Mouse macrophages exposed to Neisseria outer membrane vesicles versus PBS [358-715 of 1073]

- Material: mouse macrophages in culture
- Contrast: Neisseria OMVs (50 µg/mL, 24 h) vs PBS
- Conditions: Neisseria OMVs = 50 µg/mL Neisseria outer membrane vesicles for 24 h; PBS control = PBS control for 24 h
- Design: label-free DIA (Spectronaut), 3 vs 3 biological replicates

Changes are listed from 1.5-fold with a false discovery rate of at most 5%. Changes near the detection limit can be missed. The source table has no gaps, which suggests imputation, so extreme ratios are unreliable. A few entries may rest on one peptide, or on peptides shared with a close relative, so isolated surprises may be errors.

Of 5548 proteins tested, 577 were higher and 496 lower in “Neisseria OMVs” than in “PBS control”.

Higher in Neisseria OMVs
symbol,fold_change
Irgm1,2.3x
Q8C3W1,2.3x
Gys1,2.3x
Herc2,2.3x
Map2k1,2.3x
Cers6,2.3x
Lcp2,2.3x
Cybb,2.3x
Ctu1,2.3x
Carhsp1,2.3x
Tlr3,2.3x
Ppp2r5b,2.3x
Thbs1,2.3x
Mmp14,2.3x
Sbds,2.3x
Chmp4b,2.3x
Xpc,2.2x
Brap,2.2x
Stim2,2.2x
Plek,2.2x
Hdhd3,2.2x
Src,2.2x
Ilrun,2.2x
Adar,2.2x
Nfkb1,2.2x
Tbc1d13,2.2x
Pbxip1,2.2x
Gnl1,2.2x
Fam114a1,2.2x
Stat5a,2.2x
Pgm1,2.2x
Lgals9,2.2x
Gga1,2.2x
Dcxr,2.2x
Asb6,2.2x
Ripk2,2.2x
Ttc39c,2.2x
Pi4kb,2.2x
St3gal5,2.1x
St3gal1,2.1x
Crtc2,2.1x
Usp25,2.1x
Gbe1,2.1x
Zfand2b,2.1x
Rbbp9,2.1x
Ist1,2.1x
Riok3,2.1x
Sds,2.1x
Bsdc1,2.1x
Anxa6,2.1x
Fbxw8,2.1x
H2-Aa,2.1x
Cyba,2.1x
Kcmf1,2.1x
Txnrd1,2.1x
Rasa4,2.1x
Ttk,2.1x
Gramd1a,2x
Sdf2,2x
Vcpip1,2x
Myd88,2x
Aagab,2x
Casp7,2x
Ppfibp2,2x
Cnn2,2x
Tgfbi,2x
Srxn1,2x
Arl3,2x
Tspo,2x
Lrch1,2x
Nhlrc2,2x
Ssh3,2x
Tnfaip8l2,2x
Ubap1,2x
Zfpl1,2x
Cdc42ep4,2x
Slc25a22,2x
Ubash3b,2x
Casp8,2x
Armt1,2x
Rabggta,2x
Inpp5b,2x
Tes,2x
Secisbp2l,2x
Rapgef2,2x
Ccnd1,1.9x
Ccdc25,1.9x
Crlf3,1.9x
Ero1a,1.9x
Nucks1,1.9x
Glipr2,1.9x
Ddt,1.9x
Gdi1,1.9x
Fth1,1.9x
Sra1,1.9x
Tor3a,1.9x
B2m,1.9x
Cab39l,1.9x
H2-D1,1.9x
Nat2,1.9x
Pla2g4a,1.9x
Rabggtb,1.9x
Trim56,1.9x
Dst,1.9x
Psmb10,1.9x
Nadk,1.9x
Sash1,1.9x
Tbc1d1,1.9x
Ezr,1.9x
Sde2,1.9x
Serpinb1a,1.9x
Pef1,1.9x
Itga5,1.8x
Itgal,1.8x
Syap1,1.8x
Dcp1a,1.8x
Arap1,1.8x
Gstm2,1.8x
Txn,1.8x
Rac2,1.8x
Rbks,1.8x
Agfg1,1.8x
Plod3,1.8x
Clk3,1.8x
Akr1b7,1.8x
Uba1,1.8x
Map2k4,1.8x
Sphk2,1.8x
Map7d1,1.8x
Slc16a3,1.8x
Crk,1.8x
Mapkapk2,1.8x
Gstm1,1.8x
Tut7,1.8x
Ube2z,1.8x
Prorsd1,1.8x
Npepps,1.8x
Ppa1,1.8x
Eif4g2,1.8x
Kctd12,1.8x
Blvrb,1.8x
Ltv1,1.8x
Golga3,1.8x
Hpcal1,1.8x
Pafah1b2,1.8x
Uckl1,1.8x
Cnot2,1.8x
Gsr,1.8x
Pfkl,1.8x
Tbc1d9b,1.8x
Nck1,1.8x
Hk3,1.8x
Sh3bgrl2,1.8x
Anxa7,1.8x
Tbc1d24,1.8x
Ptk2b,1.8x
Prkar2b,1.8x
Cars1,1.8x
Tgm2,1.8x
Naa20,1.8x
Ak1,1.8x
Daam1,1.8x
Psmd5,1.8x
Bltp3b,1.8x
Ppp2r5a,1.8x
Smap1,1.8x
Asns,1.8x
Sh3bgrl,1.8x
Selenbp1,1.8x
Naa25,1.8x
Fabp4,1.8x
Gpd2,1.8x
Bles03,1.8x
Anxa5,1.8x
Kif3b,1.8x
Ube2g1,1.7x
Gmppb,1.7x
Vps37c,1.7x
Smg9,1.7x

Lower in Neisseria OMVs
gene,fold_change
Jun,2.2x
Gtse1,2.2x
Tgoln1/Tgoln2,2.2x
Cd81,2.2x
Tgfb1,2.2x
Sqle,2.2x
Ndufa1,2.2x
Ndufs3,2.2x
Dbr1,2.2x
Ctso,2.2x
Gtpbp8,2.2x
Ndufs4,2.2x
Kpna2,2.2x
Q8R3Y5,2.2x
Btd,2.2x
Ndufa3,2.2x
Pola1,2.2x
Sdhb,2.2x
Gna12,2.2x
Ndufa5,2.2x
Dipk2a,2.1x
Lsm5,2.1x
Oma1,2.1x
Lyz2,2.1x
Cd276,2.1x
Noc3l,2.1x
Prc1,2.1x
Dhcr24,2.1x
Gtf2h1,2.1x
Mtss1,2.1x
Man1a1,2.1x
Kiaa1671,2.1x
Pip5k1c,2.1x
Fech,2.1x
Nacc1/Nacc2,2.1x
Etfdh,2.1x
Pnkd,2.1x
Kat7,2.1x
Idua,2.1x
Prim2,2.1x
Mdc1,2.1x
Pde8a,2.1x
P10404,2.1x
Pdp1,2.1x
Polr1f,2.1x
Ddx51,2.1x
Cyp4v2,2.1x
Nop16,2.1x
Pold2,2.1x
Lrp1,2.1x
Ndufs2,2x
Tprg1l,2x
Tdrkh,2x
Romo1,2x
Mfn1,2x
Nmd3,2x
Ndufs7,2x
Nsmce1,2x
Wdhd1,2x
Ndufa10,2x
Serping1,2x
Myo10,2x
Ndufs8,2x
Cenpc,2x
Atp6ap2,2x
Ctdspl2,2x
Tex10,2x
Snx8,2x
Pop7,2x
Scarb1,2x
Adam9,1.9x
Ehmt2,1.9x
Fam168b,1.9x
Ssna1,1.9x
Ncapg2,1.9x
Lig1,1.9x
Retsat,1.9x
Rbm45,1.9x
Sdhc,1.9x
Mettl9,1.9x
Pcna,1.9x
Fastkd2,1.9x
Gnl3,1.9x
Dph1,1.9x
Cd9,1.9x
Nudt16l1,1.9x
Polr1g,1.9x
Klhl9,1.9x
Rrs1,1.9x
Rpf2,1.9x
Srbd1,1.9x
Racgap1,1.9x
Man2b1,1.9x
Ndufb7,1.9x
Cd180,1.9x
Poglut2,1.9x
Ubl5,1.9x
Sdad1,1.9x
Mtg1,1.9x
Dhx40,1.9x
Utp20,1.9x
Fdx2,1.9x
Med23,1.9x
Acsl3,1.8x
Irak4,1.8x
Glul,1.8x
Galc,1.8x
Tsen34,1.8x
Slirp,1.8x
Cox7a2,1.8x
Q80WR5,1.8x
Desi2,1.8x
Tmem41a,1.8x
Ptcd2,1.8x
Csnk1d,1.8x
Cbx5,1.8x
Rasa3,1.8x
Tor4a,1.8x
Tstd3,1.8x
Epb41l1,1.8x
Rdh13,1.8x
Ddx47,1.8x
Mcm6,1.8x
Imp4,1.8x
Wls,1.8x
Ctsl,1.8x
Chaf1a,1.8x
Bmp2k,1.8x
Scd2/Scd1/Scd3,1.8x
Nolc1,1.8x
Fcgrt,1.8x
Edem3,1.8x
Bpnt2,1.8x
Cox7c,1.8x
Ndufa8,1.8x
Klf13,1.8x
Uqcc1,1.8x
Ddx27,1.8x
Rfc3,1.8x
Ptgs1,1.8x
Bloc1s4,1.8x
Nagpa,1.8x
Tomm6,1.8x
Cd36,1.8x
Rpl7l1,1.8x
Tsen15,1.8x
Prpf18,1.8x
Mcm5,1.7x
Far1,1.7x
Ints10,1.7x
Pld3,1.7x
Ubtf,1.7x
Ndufc2,1.7x
Fundc1,1.7x
Hycc1,1.7x
Bcs1l,1.7x
Ndufb5,1.7x
Dimt1,1.7x
Bckdha,1.7x
Ctsa,1.7x
Fam234a,1.7x
Galnt1,1.7x
Mlf2,1.7x
Cd84,1.7x
Fgd4,1.7x
Cav2,1.7x
Nucb1,1.7x
Rfc2,1.7x
Gpcpd1,1.7x
Tmx4,1.7x
Msmo1,1.7x
Tmem209,1.7x
Ndufa9,1.7x
Nosip,1.7x
Mrps18b,1.7x
Anapc1,1.7x
B4galt1,1.7x
Ptpra,1.7x
Cox6c,1.7x